Title: Expansin-B2 (EXPB2), Oryza sativa

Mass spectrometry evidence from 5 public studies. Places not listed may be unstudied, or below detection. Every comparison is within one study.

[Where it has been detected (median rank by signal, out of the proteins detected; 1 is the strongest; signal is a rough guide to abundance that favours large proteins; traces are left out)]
- shoot (Oryza sativa with Rhizoctonia solani): rank 1200 of 4300 (1 study)
- leaf (Oryza sativa with Magnaporthe oryzae): rank 890 of 2300 (1 study)
- shoot: rank 1200 of 4300 (1 study)
- leaf: rank 2000 of 6800 (4 studies, 1000 to 3500)

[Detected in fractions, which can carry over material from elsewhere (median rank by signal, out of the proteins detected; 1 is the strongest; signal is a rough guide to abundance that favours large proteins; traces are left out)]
- shoot, extracellular vesicles: rank 680 of 3900 (1 study)